Streptomyces coelicolor SCO6407 Glutathione hydrolase proenzyme

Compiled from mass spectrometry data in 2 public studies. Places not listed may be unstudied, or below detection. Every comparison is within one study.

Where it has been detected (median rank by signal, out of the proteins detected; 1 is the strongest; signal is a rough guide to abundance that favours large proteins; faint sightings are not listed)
cultured cells | #990 of 2000 (2 studies, 950 to 1000)

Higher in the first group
strain 2H1A vs wild type, in Streptomyces coelicolor colonies grown on SFM agar: 1.5-fold (n=3)
strain 2H1I vs wild type, in Streptomyces coelicolor colonies grown on SFM agar: 1.5-fold (n=3)
strain 9H1A vs wild type, in Streptomyces coelicolor colonies grown on SFM agar: 1.9-fold (n=3)